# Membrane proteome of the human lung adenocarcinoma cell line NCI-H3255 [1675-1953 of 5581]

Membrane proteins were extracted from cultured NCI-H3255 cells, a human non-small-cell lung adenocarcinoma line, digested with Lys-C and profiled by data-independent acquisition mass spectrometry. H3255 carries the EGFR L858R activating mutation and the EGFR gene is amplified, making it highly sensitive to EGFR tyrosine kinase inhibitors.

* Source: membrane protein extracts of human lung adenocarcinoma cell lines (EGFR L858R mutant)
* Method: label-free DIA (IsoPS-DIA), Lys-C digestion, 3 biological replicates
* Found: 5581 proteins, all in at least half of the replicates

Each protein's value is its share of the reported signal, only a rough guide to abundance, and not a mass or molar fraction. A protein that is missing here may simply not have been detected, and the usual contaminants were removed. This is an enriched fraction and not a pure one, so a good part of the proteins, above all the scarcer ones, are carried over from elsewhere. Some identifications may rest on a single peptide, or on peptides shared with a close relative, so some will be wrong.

gene,accession,share (ppm),known_location
OGFOD3,Q6PK18,58,membrane
COX7A2L,O14548,58,mitochondrion
PKP3,Q9Y446,58,nucleus and cell junction
SCYL1,Q96KG9,58,cytoplasm and cytoskeleton
ABCE1,P61221,58,cytoplasm and mitochondrion
WDR83OS,Q9Y284,58,endoplasmic reticulum
DEGS1,O15121,58,mitochondrion and endoplasmic reticulum
HSPH1,Q92598,58,cytoplasm
ATF6B,Q99941,58,endoplasmic reticulum and nucleus
SNTB2,Q13425,58,membrane and cytoplasmic vesicle
CHD3,Q12873,58,nucleus and pml body
TMT1B,Q6UX53,58,endoplasmic reticulum and lipid droplet
STX17,P56962,58,endoplasmic reticulum and smooth endoplasmic reticulum membrane
ARPC3,O15145,58,cytoplasm and cytoskeleton
FAM3A,P98173,58,secreted
GLB1L2,Q8IW92,58,secreted
TMEM94,Q12767,58,endoplasmic reticulum
NFXL1,Q6ZNB6,58,membrane
EIF2S3,P41091,58,cytoplasm and cytosol
SMIM19,Q96E16,57,membrane
NCAM1,P13591,57,cell membrane and secreted
NMES1,Q9C002,57,nucleus
GALNT12,Q8IXK2,57,Golgi
MDH1,P40925,57,cytoplasm and cytosol
IL13RA1,P78552,57,membrane
RPS10,P46783,57,cytoplasm and nucleus
EXOC7,Q9UPT5,57,cytoplasm and cytosol
TMCC1,O94876,57,endoplasmic reticulum
MTOR,P42345,56,lysosome and endoplasmic reticulum
PRDX2,P32119,56,cytoplasm
PRKAR1A,P10644,56,cell membrane
BUB3,O43684,56,nucleus and chromosome
PTGES3,Q15185,56,cytoplasm
HIP1,O00291,56,cytoplasm and nucleus
THOC3,Q96J01,56,nucleus
NIPAL2,Q9H841,56,membrane
POMT1,Q9Y6A1,56,endoplasmic reticulum
BAG2,O95816,56,
XXYLT1,Q8NBI6,56,endoplasmic reticulum
IPO7,O95373,56,cytoplasm and nucleus
MRPS5,P82675,56,mitochondrion
PRKCI,P41743,56,cytoplasm and membrane
PBK,Q96KB5,56,
MT-ND2,P03891,56,mitochondrion
PLEKHG3,A1L390,56,cytoplasm and cytoskeleton
DNAJB6,O75190,56,cytoplasm and perinuclear region
MRPL43,Q8N983,56,mitochondrion
GABARAPL1,Q9H0R8,56,cytoplasmic vesicle and autophagosome
PDHX,O00330,56,mitochondrion
DNAJC13,O75165,56,early endosome and early endosome membrane
MYL6,P60660,56,
RPL7L1,Q6DKI1,56,
P2RX4,Q99571,56,cell membrane and lysosome
CAD,P27708,55,cytoplasm and nucleus
MUL1,Q969V5,55,mitochondrion and peroxisome
MT-ATP6,P00846,55,mitochondrion
PTPRK,Q15262,55,cell junction and adherens junction
UPP1,Q16831,55,
RPS6KA3,P51812,55,nucleus and cytoplasm
SRRT,Q9BXP5,55,nucleus and nucleoplasm
STXBP2,Q15833,55,
CYB561A3,Q8NBI2,55,late endosome membrane and lysosome
EMD,P50402,55,nucleus
RAB24,Q969Q5,55,cytoplasm and cytosol
COPB2,P35606,55,cytoplasm and cytosol
MBLAC2,Q68D91,55,endoplasmic reticulum and cell membrane
CPT2,P23786,55,mitochondrion
HMGB3,O15347,55,nucleus and chromosome
CTSA,P10619,55,lysosome
LMBR1,Q8WVP7,55,membrane
NEDD8,Q15843,55,nucleus
TMUB2,Q71RG4,55,membrane
TRAPPC5,Q8IUR0,55,Golgi and endoplasmic reticulum
MANBA,O00462,55,lysosome
NUP133,Q8WUM0,55,nucleus and nuclear pore complex
UBE2J2,Q8N2K1,55,endoplasmic reticulum
MCUB,Q9NWR8,55,mitochondrion
MRPL53,Q96EL3,55,mitochondrion
SLC12A9,Q9BXP2,55,cell membrane and lysosome
AARS1,P49588,55,cytoplasm and nucleus
YARS1,P54577,55,cytoplasm and nucleus
SNRPB/SNRPN,P14678,54,cytoplasm and cytosol
COPS6,Q7L5N1,54,nucleus and cytoplasm
PHLDA1,Q8WV24,54,cytoplasm and cytoplasmic vesicle
DHODH,Q02127,54,mitochondrion
PLPP1,O14494,54,cell membrane and apical cell membrane
TOR1B,O14657,54,endoplasmic reticulum and nucleus
AHSA1,O95433,54,cytoplasm and cytosol
DEK,P35659,54,nucleus
TRPM4,Q8TD43,54,cell membrane and endoplasmic reticulum
PAM16,Q9Y3D7,54,mitochondrion
DPY19L4,Q7Z388,54,membrane
TIMM29,Q9BSF4,54,mitochondrion
PITRM1,Q5JRX3,54,mitochondrion
SRSF1,Q07955,54,cytoplasm and nucleus
SLC30A5,Q8TAD4,54,Golgi and cytoplasmic vesicle
SLC6A8,P48029,54,cell membrane and apical cell membrane
CTTN,Q14247,54,cytoplasm and cytoskeleton
DDX21,Q9NR30,54,nucleus and nucleolus
AREL1,O15033,54,
LIFR,P42702,53,cell membrane and secreted
PACSIN2,Q9UNF0,53,cytoplasm and cytoskeleton
MAN2A2,P49641,53,Golgi
LAPTM4B,Q86VI4,53,endomembrane system and late endosome membrane
SLC29A1,Q99808,53,basolateral cell membrane and apical cell membrane
PCDH7,O60245,53,cell membrane
ACTBL2,Q562R1,53,cytoplasm and cytoskeleton
RANGAP1,P46060,53,cytoplasm and nucleus
FERMT2,Q96AC1,53,cytoplasm and cell cortex
RHBDD2,Q6NTF9,53,Golgi
VCL,P18206,53,cell membrane and cell junction
FTH1,P02794,53,cytoplasm and lysosome
LGMN,Q99538,53,lysosome
MMUT,P22033,53,mitochondrion and cytoplasm
FZD2,Q14332,53,membrane and cell membrane
SLC31A1,O15431,53,cell membrane and early endosome membrane
ALG14,Q96F25,53,endoplasmic reticulum
DMAC2L,Q99766,53,mitochondrion
FARSB,Q9NSD9,53,cytoplasm
AGPAT5,Q9NUQ2,53,endoplasmic reticulum and nucleus
SLC7A1,P30825,53,cell membrane
ARCN1,P48444,53,cytoplasm and Golgi
MICOS13,Q5XKP0,53,mitochondrion
NEK9,Q8TD19,53,cytoplasm and nucleus
NF1,P21359,53,nucleus and nucleolus
LIMA1,Q9UHB6,53,cytoplasm and cell junction
CLSTN1,O94985,52,postsynaptic cell membrane and endoplasmic reticulum
SLC39A6,Q13433,52,cell membrane and cell projection
EPS8,Q12929,52,cytoplasm and cell cortex
AP3B1,O00203,52,cytoplasmic vesicle and clathrin-coated vesicle membrane
MSMO1,Q15800,52,endoplasmic reticulum
CTSB,P07858,52,lysosome and melanosome
ARL13B,Q3SXY8,52,cell projection and cilium membrane
CKLF,Q9UBR5,52,secreted and membrane
EIF4A3,P38919,52,nucleus and cytoplasm
CCDC126,Q96EE4,52,secreted
RINT1,Q6NUQ1,52,cytoplasm and endoplasmic reticulum
VMA12,Q8N511,52,cytoplasmic vesicle and copi-coated vesicle membrane
TMEM208,Q9BTX3,52,endoplasmic reticulum
OSBPL5,Q9H0X9,52,endoplasmic reticulum
PGAP1,Q75T13,52,endoplasmic reticulum
CCDC191,Q8NCU4,52,
LGR4,Q9BXB1,52,cell membrane
DOP1B,Q9Y3R5,51,early endosome membrane and Golgi
PPP1CA,P62136,51,cytoplasm and nucleus
SDC4,P31431,51,membrane and secreted
TIPRL,O75663,51,cytoplasm
SNRPD2,P62316,51,cytoplasm and cytosol
ATP6V1E1,P36543,51,apical cell membrane and cytoplasmic vesicle
ABCA12,Q86UK0,51,cytoplasmic vesicle and secretory vesicle membrane
TES,Q9UGI8,51,cytoplasm and cell junction
FAM20A,Q96MK3,51,secreted and Golgi
SUCLG1,P53597,51,mitochondrion
STARD3,Q14849,51,late endosome membrane
EIF2S1,P05198,51,cytoplasm and stress granule
TTYH3,Q9C0H2,51,cell membrane
C6orf89,Q6UWU4,51,Golgi and midbody
PPP1R12A,O14974,51,cytoplasm and cytoskeleton
FBXO16,Q8IX29,51,
RCN1,Q15293,51,endoplasmic reticulum
MACC1,Q6ZN28,51,cytoplasm and nucleus
PDHB,P11177,51,mitochondrion
ARMC1,Q9NVT9,50,cytoplasm and mitochondrion
CDC42EP1,Q00587,50,endomembrane system and cytoplasm
HNRNPH1,P31943,50,nucleus and nucleoplasm
TTC7A,Q9ULT0,50,cytoplasm and cell membrane
SNRNP40,Q96DI7,50,nucleus
DBNL,Q9UJU6,50,cytoplasm and cytoskeleton
MANEA,Q5SRI9,50,Golgi
DIP2A,Q14689,50,cell membrane and mitochondrion
LPCAT4,Q643R3,50,endoplasmic reticulum
PLS1,Q14651,50,cytoplasm and cell projection
AGRN,O00468,50,secreted and extracellular space
CDK5,Q00535,50,cytoplasm and nucleus
RFC4,P35249,50,nucleus
MCM6,Q14566,50,nucleus and chromosome
ANXA4,P09525,50,zymogen granule membrane
NDUFA11,Q86Y39,50,mitochondrion
MRPL22,Q9NWU5,50,mitochondrion
UFM1,P61960,50,nucleus and cytoplasm
SRP68,Q9UHB9,50,cytoplasm and nucleus
OGDH,Q02218,50,mitochondrion and nucleus
MYBPC1,Q00872,50,
CNOT1,A5YKK6,50,cytoplasm and p-body
PCDHB12,Q9Y5F1,50,cell membrane
LAMTOR3,Q9UHA4,50,late endosome membrane
TMEM33,P57088,50,endoplasmic reticulum and melanosome
RAET1L/ULBP2,Q5VY80,50,cell membrane and endoplasmic reticulum
GSTK1,Q9Y2Q3,50,peroxisome
GALNT11,Q8NCW6,50,Golgi
DSTN,P60981,50,
EXOC5,O00471,49,cytoplasm and midbody
RNF213,Q63HN8,49,cytoplasm and cytosol
ATP11C,Q8NB49,49,cell membrane and endoplasmic reticulum
EXD2,Q9NVH0,49,mitochondrion and nucleus
ACO1,P21399,49,cytoplasm and cytosol
UGP2,Q16851,49,cytoplasm
PSMD2,Q13200,49,
GBA1,P04062,49,lysosome
SF3B2,Q13435,49,nucleus
SEC13,P55735,49,cytoplasmic vesicle and copii-coated vesicle membrane
NOP53,Q9NZM5,49,nucleus and nucleolus
LMNB2,Q03252,49,nucleus
SAMD8,Q96LT4,49,endoplasmic reticulum
PIGN,O95427,49,endoplasmic reticulum
CASD1,Q96PB1,49,Golgi
PROM2,Q8N271,49,apical cell membrane and basolateral cell membrane
CERS1,P27544,49,endoplasmic reticulum
PSMA1,P25786,49,cytoplasm and nucleus
MARVELD2,Q8N4S9,49,cell membrane and cell junction
LAMTOR4,Q0VGL1,49,lysosome
ALDH2,P05091,49,mitochondrion
ARMC10,Q8N2F6,49,endoplasmic reticulum and mitochondrion
PXDN,Q92626,49,secreted and extracellular space
SERINC3,Q13530,49,cell membrane and Golgi
CYP2U1,Q7Z449,49,endoplasmic reticulum and microsome membrane
GLA,P06280,49,lysosome
NAA15,Q9BXJ9,48,cytoplasm and nucleus
ACADM,P11310,48,mitochondrion
SLC35B1,P78383,48,endoplasmic reticulum
CXCL17,Q6UXB2,48,secreted
PCNA,P12004,48,nucleus
COX7B,P24311,48,mitochondrion
AUP1,Q9Y679,48,endoplasmic reticulum and lipid droplet
PSMD12,O00232,48,
RAB3GAP1,Q15042,48,cytoplasm and endoplasmic reticulum
MRPL50,Q8N5N7,48,mitochondrion
TSFM,P43897,48,mitochondrion
B3GNT3,Q9Y2A9,48,Golgi
BET1L,Q9NYM9,48,Golgi
FUT3/FUT5,P21217,48,Golgi
UBE3C,Q15386,48,
SEC23A,Q15436,48,cytoplasmic vesicle and copii-coated vesicle membrane
NDUFB1,O75438,48,mitochondrion
THOC2,Q8NI27,48,nucleus and cytoplasm
H2AZ1,P0C0S5,48,nucleus and chromosome
PUF60,Q9UHX1,48,nucleus
ABCB8,Q9NUT2,48,mitochondrion
CHST12,Q9NRB3,48,Golgi
MSN,P26038,48,cell membrane and cytoplasm
RHBDF1,Q96CC6,48,endoplasmic reticulum and Golgi
DBN1,Q16643,48,cytoplasm and cell projection
TEX2,Q8IWB9,48,endoplasmic reticulum and nucleus
GJA1,P17302,48,cell membrane and cell junction
MAPK13,O15264,47,
SUCO,Q9UBS9,47,rough endoplasmic reticulum membrane
NOTCH2,Q04721,47,cell membrane and nucleus
MGRN1,O60291,47,early endosome and cytoplasm
STRA6,Q9BX79,47,cell membrane
PNKD,Q8N490,47,cell membrane and mitochondrion
ADCY9,O60503,47,cell membrane
SNX27,Q96L92,47,early endosome membrane and cytoplasm
PTP4A1,Q93096,47,cell membrane and early endosome
UGGT2,Q9NYU1,47,endoplasmic reticulum
CTNNBL1,Q8WYA6,47,nucleus and cytoplasm
ZDHHC7,Q9NXF8,47,Golgi
ACOT13,Q9NPJ3,47,cytoplasm and cytosol
CACYBP,Q9HB71,47,nucleus and cytoplasm
FAM210A,Q96ND0,47,membrane and mitochondrion
GPC4,O75487,47,cell membrane and secreted
ORMDL2,Q53FV1,47,endoplasmic reticulum
RPL39/RPL39P5,P62891,47,cytoplasm
VMA22,Q96NT0,47,endosome and lysosome
TMEM138,Q9NPI0,47,vacuole and cell projection
PDIA5,Q14554,47,endoplasmic reticulum
MT-ND5,P03915,47,mitochondrion
PRDX6,P30041,47,cytoplasm and lysosome
SRSF2,Q01130,47,nucleus and nucleoplasm
CTSC,P53634,47,lysosome
EPB41L4B,Q9H329,47,cytoplasm and cell junction
MYDGF,Q969H8,47,secreted and endoplasmic reticulum
LAP3,P28838,46,cytoplasm
DDX23,Q9BUQ8,46,nucleus and chromosome
WDR3,Q9UNX4,46,nucleus and nucleolus
PARL,Q9H300,46,mitochondrion and nucleus
SEPTIN7,Q16181,46,cytoplasm and chromosome
SNTB1,Q13884,46,cell membrane and sarcolemma
MATR3,P43243,46,nucleus
CTBP1,Q13363,46,cytoplasm and nucleus